Phosphorylation sites in mouse NIH3T3 fibroblasts expressing wild-type human Erk1, with versus without the Erk inhibitor BVD-523

NIH3T3 fibroblasts stably expressing wild-type human Erk1 were treated with BVD-523 (ulixertinib) and compared with untreated cells, both at day 3 after plating. BVD-523 is an ATP-competitive inhibitor of Erk1/2 catalytic activity. Inhibitors of this class can raise phosphorylation of the Erk activation loop, because they relieve negative feedback and protect the phosphorylated kinase. Phosphopeptides were enriched on IMAC before label-free mass spectrometry.

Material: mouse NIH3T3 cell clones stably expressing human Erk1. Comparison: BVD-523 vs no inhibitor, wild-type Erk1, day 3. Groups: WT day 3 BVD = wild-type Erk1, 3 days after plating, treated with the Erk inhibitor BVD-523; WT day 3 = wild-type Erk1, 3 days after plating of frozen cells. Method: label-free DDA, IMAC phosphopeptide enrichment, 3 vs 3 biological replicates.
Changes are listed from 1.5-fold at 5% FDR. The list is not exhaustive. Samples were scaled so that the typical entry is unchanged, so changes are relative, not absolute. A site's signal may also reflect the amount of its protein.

Of 6492 phosphorylation sites compared, 39 were higher and 165 lower in “WT day 3 BVD” than in “WT day 3”.

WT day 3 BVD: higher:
* RNA-binding protein 39 (Rbm39 S129) [Q8VH51] | 29×, 2/2 agree
* Treacle protein (Tcof1 S494) [O08784] | 23×, 3/3 agree
* Treacle protein (Tcof1 S499) [O08784] | 20×, 3/3 agree
* Actin filament-associated protein 1 (Afap1 S665) [Q80YS6] | 12×, 2/2 agree
* Mitogen-activated protein kinase 1 (Mapk1 Y185) [P63085] | 11×, 3/3 agree
* Mitogen-activated protein kinase 1 (Mapk1 T183) [P63085] | 9.7×, 3/3 agree
* Lamina-associated polypeptide 2, isoforms alpha/zeta (Tmpo S411) [Q61033] | 7.7×, 3/3 agree
* Treacle protein (Tcof1 S613) [O08784] | 7.3×, 3/3 agree
* Treacle protein (Tcof1 S112) [O08784] | 6.9×, 2/2 agree
* WW domain-binding protein 11 (Wbp11 S283) [Q923D5] | 6.7×, 3/3 agree
* Serine/arginine repetitive matrix protein 2 (Srrm2 S1458) [Q8BTI8] | 6.5×, 2/2 agree
* Neutral amino acid transporter B(0) (Slc1a5 S518) [P51912] | 6.2×, 2/2 agree
* Transformer-2 protein homolog alpha (Tra2a S18) [Q6PFR5] | 6.1×, 2/2 agree
* Translocation protein SEC62 (Sec62 S335) [Q8BU14] | 5.4×, 3/3 agree
* Protocadherin-19 (Pcdh19 S903) [Q80TF3] | 5.3×, 3/3 agree
* U3 small nucleolar RNA-associated protein 14 homolog A (Utp14a S341 and/or S343) [Q640M1] | 5.3×, 2/2 agree
* DNA repair protein XRCC1 (Xrcc1 S446) [Q60596] | 5.3×, 3/3 agree
* Large ribosomal subunit protein uL3 (Rpl3 S13) [P27659] | 5.1×, 3/3 agree
* Bcl-2-associated transcription factor 1 (Bclaf1 T190) [Q8K019] | 4.4×, 2/2 agree
* Dedicator of cytokinesis protein 7 (Dock7 S898) [Q8R1A4] | 4.4×, 2/2 agree
* Regulator of microtubule dynamics protein 3 (Rmdn3 S193) [Q3UJU9] | 4.2×, 3/3 agree
* Inverted formin-2 (Inf2 S1228) [Q0GNC1] | 4×, 3/3 agree
* Chromodomain-helicase-DNA-binding protein 4 (Chd4 S78) [Q6PDQ2] | 3.6×, 3/3 agree
* Cell cycle checkpoint control protein RAD9A (Rad9a S385) [Q9Z0F6] | 3.4×, 3/3 agree
* Nibrin (Nbn S398) [Q9R207] | 3.2×, 3/3 agree
* Large ribosomal subunit protein eL13 (Rpl13 S77) [P47963] | 3.2×, 3/3 agree
* Transformer-2 protein homolog alpha (Tra2a S14) [Q6PFR5] | 3.1×, 3/3 agree
* YTH domain-containing protein 1 (Ythdc1 T267) [E9Q5K9] | 3.1×, 3/3 agree
* Eukaryotic elongation factor 2 kinase (Eef2k S395) [O08796] | 3×, 3/3 agree
* Serine/arginine repetitive matrix protein 1 (Srrm1 S797) [Q52KI8] | 3×, 3/3 agree
* Serine/arginine repetitive matrix protein 2 (Srrm2 S1376) [Q8BTI8] | 2.9×, 2/2 agree
* Dual E2 ubiquitin-conjugating enzyme/E3 ubiquitin-protein ligase BIRC6 (Birc6 S485) [O88738] | 2.8×, 2/2 agree
* Oxysterol-binding protein-related protein 3 (Osbpl3 S405) [Q9DBS9] | 2.8×, 3/3 agree
* Lariat debranching enzyme (Dbr1 S505) [Q923B1] | 2.7×, 3/3 agree
* Serine/arginine repetitive matrix protein 1 (Srrm1 T834) [Q52KI8] | 2.6×, 3/3 agree
* Microtubule-associated protein 1A (Map1a S644) [Q9QYR6] | 2.4×, 3/3 agree
* Rho guanine nucleotide exchange factor 2 (Arhgef2 S646) [Q60875] | 2.2×, 3/3 agree
* Heat shock protein HSP 90-alpha (Hsp90aa1 S231) [P07901] | 2.1×, 3/3 agree
* E3 ubiquitin-protein ligase UBR5 (Ubr5 S2235) [Q80TP3] | 1.9×, 3/3 agree

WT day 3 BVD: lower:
* Prelamin-A/C (Lmna S404) [P48678] | 77×, 2/2 agree
* Serine/arginine repetitive matrix protein 2 (Srrm2 S1630) [Q8BTI8] | 32×, 3/3 agree
* Retinoblastoma-like protein 1 (Rbl1 T369) [Q64701] | 13×, 2/2 agree
* Spectrin beta chain, non-erythrocytic 1 (Sptbn1 S2357) [Q62261] | 11×, 3/3 agree
* Signal-induced proliferation-associated 1-like protein 1 (Sipa1l1 S1544) [Q8C0T5] | 11×, 2/2 agree
* Tumor protein D54 (Tpd52l2 S180) [Q9CYZ2] | 9×, 2/2 agree
* PC4 and SFRS1-interacting protein (Psip1 T271) [Q99JF8] | 9×, 3/3 agree
* Neuron navigator 1 (Nav1 S810) [Q8CH77] | 8.3×, 2/2 agree
* Epidermal growth factor receptor (Egfr T695) [Q01279] | 7.7×, 2/2 agree
* Tensin-2 (Tns2 S1003) [Q8CGB6] | 7.5×, 3/3 agree
* Pleckstrin homology domain-containing family G member 3 (Plekhg3 S1136) [Q4VAC9] | 7.4×, 2/2 agree
* Myosin phosphatase Rho-interacting protein (Mprip S617) [P97434] | 7.4×, 3/3 agree
* Oxysterol-binding protein-related protein 11 (Osbpl11 S179) [Q8CI95] | 6.9×, 3/3 agree
* Rab11 family-interacting protein 5 (Rab11fip5 S640) [Q8R361] | 6.8×, 2/2 agree
* Tyrosine-protein phosphatase non-receptor type 21 (Ptpn21 S799) [Q62136] | 6.7×, 2/2 agree
* SH3 domain-binding protein 2 (Sh3bp2 S225) [Q06649] | 6.6×, 2/2 agree
* Tyrosine-protein phosphatase non-receptor type 21 (Ptpn21 S577) [Q62136] | 6.5×, 3/3 agree
* Kinesin light chain 2 (Klc2 S575) [O88448] | 6.5×, 3/3 agree
* GTPase-activating protein and VPS9 domain-containing protein 1 (Gapvd1 S902) [Q6PAR5] | 6.4×, 3/3 agree
* CTTNBP2 N-terminal-like protein (Cttnbp2nl S562) [Q99LJ0] | 6.4×, 2/2 agree
* Drebrin-like protein (Dbnl T299) [Q62418] | 6.2×, 2/2 agree
* Proline-rich AKT1 substrate 1 (Akt1s1 T247) [Q9D1F4] | 6.2×, 3/3 agree
* Lamina-associated polypeptide 2, isoforms beta/delta/epsilon/gamma (Tmpo T207) [Q61029] | 6.2×, 3/3 agree
* Cyclin-dependent kinase 14 (Cdk14 S24) [O35495] | 6.1×, 3/3 agree
* BAR/IMD domain-containing adapter protein 2 (Baiap2 T341) [Q8BKX1] | 6.1×, 3/3 agree
* TBC1 domain family member 4 (Tbc1d4 S598) [Q8BYJ6] | 6.1×, 2/2 agree
* PALM2-AKAP2 fusion protein (Pakap S936) [O54931] | 6.1×, 3/3 agree
* Afadin (Afdn T1330) [Q9QZQ1] | 6×, 3/3 agree
* Myristoylated alanine-rich C-kinase substrate (Marcks S138) [P26645] | 6×, 3/3 agree
* Craniofacial development protein 1 (Cfdp1 S246) [O88271] | 5.9×, 3/3 agree
* Protein ITPRID2 (Itprid2 S326) [Q922B9] | 5.9×, 2/2 agree
* Ras and Rab interactor 1 (Rin1 S280) [Q921Q7] | 5.8×, 3/3 agree
* Echinoderm microtubule-associated protein-like 3 (Eml3 S177) [Q8VC03] | 5.8×, 2/2 agree
* mRNA decay activator protein ZFP36L1 (Zfp36l1 S54) [P23950] | 5.8×, 2/2 agree
* Small ribosomal subunit protein eS6 (Rps6 S247) [P62754] | 5.7×, 2/2 agree
* Cordon-bleu protein-like 1 (Cobll1 S359) [Q3UMF0] | 5.7×, 2/2 agree
* Multivesicular body subunit 12A (Mvb12a S168) [Q78HU3] | 5.6×, 3/3 agree
* Small ribosomal subunit protein eS6 (Rps6 S235) [P62754] | 5.5×, 3/3 agree
* Palladin (Palld S901) [Q9ET54] | 5.5×, 3/3 agree
* Signal-induced proliferation-associated 1-like protein 1 (Sipa1l1 S1547) [Q8C0T5] | 5.5×, 2/2 agree
* ERBB receptor feedback inhibitor 1 (Errfi1 S301) [Q99JZ7] | 5.4×, 3/3 agree
* Delta(14)-sterol reductase LBR (Lbr S101) [Q3U9G9] | 5.4×, 3/3 agree
* Nuclear receptor coactivator 3 (Ncoa3 S847) [O09000] | 5.4×, 3/3 agree
* ERBB receptor feedback inhibitor 1 (Errfi1 S251) [Q99JZ7] | 5.4×, 2/2 agree
* MAP7 domain-containing protein 1 (Map7d1 S454) [A2AJI0] | 5.3×, 2/2 agree
* mRNA decay activator protein ZFP36L2 (Zfp36l2 S127) [P23949] | 5.3×, 3/3 agree
* Eukaryotic translation initiation factor 4B (Eif4b S422) [Q8BGD9] | 5.2×, 3/3 agree
* Protein NDRG1 (Ndrg1 S333) [Q62433] | 5.2×, 3/3 agree
* GRB10-interacting GYF protein 2 (Gigyf2 S161) [Q6Y7W8] | 5.1×, 2/2 agree
* SLIT-ROBO Rho GTPase-activating protein 3 (Srgap3 S858) [Q812A2] | 5×, 2/2 agree
* Neuron navigator 1 (Nav1 S455) [Q8CH77] | 5×, 2/2 agree
* Tyrosine-protein phosphatase non-receptor type 21 (Ptpn21 S673) [Q62136] | 5×, 2/2 agree
* Retinoblastoma-associated protein (Rb1 S788) [P13405] | 4.9×, 3/3 agree
* ELKS/Rab6-interacting/CAST family member 1 (Erc1 S21) [Q99MI1] | 4.8×, 3/3 agree
* ELKS/Rab6-interacting/CAST family member 1 (Erc1 S17) [Q99MI1] | 4.8×, 3/3 agree
* Myosin phosphatase Rho-interacting protein (Mprip S1015) [P97434] | 4.8×, 2/2 agree
* Sodium/hydrogen exchanger 1 (Slc9a1 S707) [Q61165] | 4.7×, 3/3 agree
* Mitochondrial fission factor (Mff S129) [Q6PCP5] | 4.7×, 3/3 agree
* Protein PRRC2B (Prrc2b S415) [Q7TPM1] | 4.7×, 3/3 agree
* Cytospin-B (Specc1 S55) [Q5SXY1] | 4.7×, 2/2 agree
* Splicing factor 3B subunit 1 (Sf3b1 T227) [Q99NB9] | 4.7×, 2/2 agree
* Protein scribble homolog (Scrib S1389) [Q80U72] | 4.7×, 3/3 agree
* ADP-ribosylation factor GTPase-activating protein 2 (Arfgap2 S431) [Q99K28] | 4.7×, 3/3 agree
* Signal-induced proliferation-associated 1-like protein 1 (Sipa1l1 S288) [Q8C0T5] | 4.6×, 2/2 agree
* Rho guanine nucleotide exchange factor 17 (Arhgef17 S79) [Q80U35] | 4.5×, 3/3 agree
* Microtubule-associated protein 1B (Map1b S1793) [P14873] | 4.5×, 3/3 agree
* Protein NDRG1 (Ndrg1 S330) [Q62433] | 4.4×, 3/3 agree
* R3H domain-containing protein 2 (R3hdm2 S381) [Q80TM6] | 4.3×, 3/3 agree
* X-ray repair cross-complementing protein 6 (Xrcc6 S518) [P23475] | 4.3×, 2/2 agree
* Eukaryotic translation initiation factor 3 subunit B (Eif3b S111) [Q8JZQ9] | 4.3×, 2/2 agree
* Protein PRRC2C (Prrc2c S102) [Q3TLH4] | 4.3×, 2/2 agree
* Caveolae-associated protein 1 (Cavin1 S302) [O54724] | 4.2×, 3/3 agree
* Ankyrin repeat domain-containing protein 17 (Ankrd17 S2401) [Q99NH0] | 4.2×, 3/3 agree
* Prelamin-A/C (Lmna T548) [P48678] | 4.2×, 3/3 agree
* BAR/IMD domain-containing adapter protein 2 (Baiap2 T361) [Q8BKX1] | 4.2×, 3/3 agree
* Very long chain fatty acid elongase 5 (Elovl5 S290) [Q8BHI7] | 4.2×, 2/2 agree
* Catenin delta-1 (Ctnnd1 S352) [P30999] | 4.1×, 3/3 agree
* Cyclin-dependent kinase 14 (Cdk14 S78) [O35495] | 4.1×, 3/3 agree
* SH3 and PX domain-containing protein 2A (Sh3pxd2a S1029) [O89032] | 4.1×, 2/2 agree
* Afadin (Afdn S216) [Q9QZQ1] | 4.1×, 3/3 agree
* La-related protein 4B (Larp4b S400) [Q6A0A2] | 4.1×, 2/2 agree
* Chromosome transmission fidelity protein 18 homolog (Chtf18 S91) [Q8BIW9] | 4.1×, 3/3 agree
* Unconventional myosin-X (Myo10 S1887) [F8VQB6] | 4×, 2/2 agree
* Actin filament-associated protein 1 (Afap1 S549) [Q80YS6] | 4×, 3/3 agree
* Cytospin-A (Specc1l S888) [Q2KN98] | 4×, 2/2 agree
* Cyclin-dependent kinase 18 (Cdk18 S66) [Q04899] | 3.9×, 3/3 agree
* Myotubularin-related protein 10 (Mtmr10 S603) [Q7TPM9] | 3.9×, 3/3 agree
* Kinesin light chain 4 (Klc4 S590) [Q9DBS5] | 3.8×, 2/2 agree
* Epidermal growth factor receptor kinase substrate 8 (Eps8 S684) [Q08509] | 3.8×, 3/3 agree
* Serine/threonine-protein kinase PAK 1 (Pak1 S204) [O88643] | 3.7×, 2/2 agree
* Inactive rhomboid protein 1 (Rhbdf1 S51) [Q6PIX5] | 3.7×, 2/2 agree
* A-kinase anchor protein 13 (Akap13 S1895) [E9Q394] | 3.6×, 2/2 agree
* Tuberin (Tsc2 S939) [Q61037] | 3.6×, 2/2 agree
* Glycogen synthase kinase-3 beta (Gsk3b S9) [Q9WV60] | 3.6×, 3/3 agree
* Caveolae-associated protein 1 (Cavin1 T304) [O54724] | 3.6×, 3/3 agree
* Enhancer of mRNA-decapping protein 3 (Edc3 S161) [Q8K2D3] | 3.6×, 2/2 agree
* Leucine-rich repeat flightless-interacting protein 1 (Lrrfip1 S302) [Q3UZ39] | 3.5×, 3/3 agree
* Signal-induced proliferation-associated 1-like protein 1 (Sipa1l1 S208) [Q8C0T5] | 3.5×, 3/3 agree
* STEAP1 protein (Steap1 S28) [Q9CWR7] | 3.5×, 2/2 agree
* 28 kDa heat- and acid-stable phosphoprotein (Pdap1 S178) [Q3UHX2] | 3.5×, 2/2 agree
* Protein lin-54 homolog (Lin54 S310) [Q571G4] | 3.5×, 3/3 agree
* Microtubule-associated serine/threonine-protein kinase 2 (Mast2 S1194) [Q60592] | 3.4×, 2/2 agree
* Serine/threonine-protein kinase TAO1 (Taok1 S445) [Q5F2E8] | 3.4×, 3/3 agree
* Dedicator of cytokinesis protein 7 (Dock7 S182) [Q8R1A4] | 3.4×, 3/3 agree
* Serine/arginine-rich splicing factor 9 (Srsf9 S217) [Q9D0B0] | 3.4×, 3/3 agree
* Transforming acidic coiled-coil-containing protein 1 (Tacc1 S376) [Q6Y685] | 3.3×, 3/3 agree
* Pleckstrin homology domain-containing family G member 3 (Plekhg3 T1128) [Q4VAC9] | 3.3×, 3/3 agree
* La-related protein 4 (Larp4 S69) [Q8BWW4] | 3.3×, 2/2 agree
* mRNA decay activator protein ZFP36L1 (Zfp36l1 S92) [P23950] | 3.3×, 2/2 agree
* Arf-GAP with SH3 domain, ANK repeat and PH domain-containing protein 1 (Asap1 S858) [Q9QWY8] | 3.3×, 3/3 agree
* Phosphatidylinositol 4-phosphate 3-kinase C2 domain-containing subunit alpha (Pik3c2a S261) [Q61194] | 3.3×, 2/2 agree
* Metal transporter CNNM4 (Cnnm4 S661) [Q69ZF7] | 3.2×, 2/2 agree
* E3 ubiquitin-protein ligase TRIM47 (Trim47 S591) [Q8C0E3] | 3.2×, 3/3 agree
* Serine/arginine repetitive matrix protein 2 (Srrm2 S2224) [Q8BTI8] | 3.2×, 2/2 agree
* Lamina-associated polypeptide 2, isoforms beta/delta/epsilon/gamma (Tmpo S384) [Q61029] | 3.2×, 3/3 agree
* AF4/FMR2 family member 1 (Aff1 S685) [O88573] | 3.1×, 3/3 agree
* Myosin phosphatase Rho-interacting protein (Mprip S992) [P97434] | 3.1×, 3/3 agree
* B-cell CLL/lymphoma 9-like protein (Bcl9l S1014) [Q67FY2] | 3.1×, 2/2 agree
* Plasma membrane calcium-transporting ATPase 1 (Atp2b1 S1178) [G5E829] | 3.1×, 3/3 agree
* Transmembrane protein 230 (Tmem230 S24) [Q8CIB6] | 3.1×, 3/3 agree
* H-2 class I histocompatibility antigen, D-B alpha chain (H2-D1 S353) [P01899] | 3.1×, 3/3 agree
* Nuclear cap-binding protein subunit 3 (Ncbp3 S563) [Q8BZR9] | 3.1×, 3/3 agree
* HIRA-interacting protein 3 (Hirip3 T141) [Q8BLH7] | 3×, 3/3 agree
* TBC1 domain family member 12 (Tbc1d12 S205) [Q6A039] | 3×, 3/3 agree
* Centrosomal protein of 131 kDa (Cep131 S78) [Q62036] | 2.9×, 2/2 agree
* Serine/arginine repetitive matrix protein 2 (Srrm2 S1832) [Q8BTI8] | 2.9×, 2/2 agree
* Transcription factor JunB (Junb T252) [P09450] | 2.9×, 3/3 agree
* Mitochondrial fission factor (Mff S131) [Q6PCP5] | 2.9×, 3/3 agree
* Ataxin-2-like protein (Atxn2l S453) [Q7TQH0] | 2.9×, 3/3 agree
* SUN domain-containing protein 2 (Sun2 S120) [Q8BJS4] | 2.9×, 3/3 agree
* Fasciculation and elongation protein zeta-1 (Fez1 S316) [Q8K0X8] | 2.9×, 3/3 agree
* Protein scribble homolog (Scrib S821) [Q80U72] | 2.9×, 3/3 agree
* BAR/IMD domain-containing adapter protein 2-like 1 (Baiap2l1 S421) [Q9DBJ3] | 2.9×, 3/3 agree
* B-cell CLL/lymphoma 9-like protein (Bcl9l T129) [Q67FY2] | 2.9×, 3/3 agree
* Filamin A-interacting protein 1-like (Filip1l S1047) [Q6P6L0] | 2.9×, 3/3 agree
* Myristoylated alanine-rich C-kinase substrate (Marcks S113) [P26645] | 2.8×, 3/3 agree
* Transmembrane and coiled-coil domain protein 3 (Tmcc3 S216) [Q8R310] | 2.8×, 2/2 agree
* Liprin-beta-1 (Ppfibp1 S484) [Q8C8U0] | 2.8×, 3/3 agree
* Liprin-beta-1 (Ppfibp1 S560) [Q8C8U0] | 2.8×, 3/3 agree
* Cdc42 effector protein 1 (Cdc42ep1 S207) [Q91W92] | 2.8×, 3/3 agree
* Tyrosine-protein phosphatase non-receptor type 21 (Ptpn21 S637) [Q62136] | 2.8×, 3/3 agree
* Catenin delta-1 (Ctnnd1 S349) [P30999] | 2.8×, 3/3 agree
* Y-box-binding protein 3 (Ybx3 S328) [Q9JKB3] | 2.7×, 3/3 agree
* Palmitoyltransferase ZDHHC5 (Zdhhc5 S380) [Q8VDZ4] | 2.7×, 3/3 agree
* FMR1-interacting protein NUFIP2 (Nufip2 S626) [Q5F2E7] | 2.6×, 3/3 agree
* Heterogeneous nuclear ribonucleoprotein K (Hnrnpk S284) [P61979] | 2.6×, 3/3 agree
* Afadin (Afdn S1795) [Q9QZQ1] | 2.6×, 3/3 agree
* Protein PRRC2A (Prrc2a S454) [Q7TSC1] | 2.6×, 3/3 agree
* Nucleolar and coiled-body phosphoprotein 1 (Nolc1 S689) [E9Q5C9] | 2.6×, 2/2 agree
* AF4/FMR2 family member 4 (Aff4 S1055) [Q9ESC8] | 2.6×, 3/3 agree
* Myotubularin-related protein 5 (Sbf1 S1047) [Q6ZPE2] | 2.6×, 3/3 agree
* Inositol 1,4,5-trisphosphate-gated calcium channel ITPR3 (Itpr3 S934) [P70227] | 2.6×, 3/3 agree
* Cyclin-dependent kinase 18 (Cdk18 S109) [Q04899] | 2.5×, 3/3 agree
* Mitogen-activated protein kinase kinase kinase kinase 4 (Map4k4 S894) [P97820] | 2.5×, 3/3 agree
* LIM domain and actin-binding protein 1 (Lima1 S467) [Q9ERG0] | 2.5×, 3/3 agree
* Zyxin (Zyx S336) [Q62523] | 2.5×, 3/3 agree
* Cordon-bleu protein-like 1 (Cobll1 S1092) [Q3UMF0] | 2.5×, 3/3 agree
* WW domain-binding protein 11 (Wbp11 S237) [Q923D5] | 2.4×, 3/3 agree
* Pleckstrin homology domain-containing family G member 3 (Plekhg3 S1141) [Q4VAC9] | 2.4×, 3/3 agree
* Transcription factor JunB (Junb S256) [P09450] | 2.4×, 3/3 agree
* Epidermal growth factor receptor kinase substrate 8 (Eps8 S814) [Q08509] | 2.3×, 3/3 agree
* Prelamin-A/C (Lmna S616) [P48678] | 2.3×, 3/3 agree
* Tensin-2 (Tns2 S120) [Q8CGB6] | 2.2×, 3/3 agree
* Liprin-beta-1 (Ppfibp1 S500) [Q8C8U0] | 2.2×, 3/3 agree
* Aquaporin-1 (Aqp1 S262) [Q02013] | 2.1×, 3/3 agree

Phosphorylation of the activation-loop sites of endogenous Erk2 (Mapk1 T183 and Y185) rises about tenfold under the inhibitor, the paradoxical effect expected for this drug class. Sites downstream of Erk signalling fall, including Egfr T695 in the receptor's juxtamembrane region, Eif4b S422 and Marcks S138.